Xenopus laevis nasp.L, Uncharacterized protein LOC734974 isoform X1

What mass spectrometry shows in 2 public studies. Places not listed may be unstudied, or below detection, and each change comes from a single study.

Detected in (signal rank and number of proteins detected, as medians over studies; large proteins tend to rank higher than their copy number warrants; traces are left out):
animal cap blastomeres	rank 170 of 740 (1 study)

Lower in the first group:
Xenopus laevis A6-MCI kidney epithelial cells (inducible Multicilin); dexamethasone (48 h) vs not induced: 1.5× (n=3)
Xenopus laevis A6-MCI kidney epithelial cells (inducible Multicilin); dexamethasone (72 h) vs not induced: 1.8× (n=3)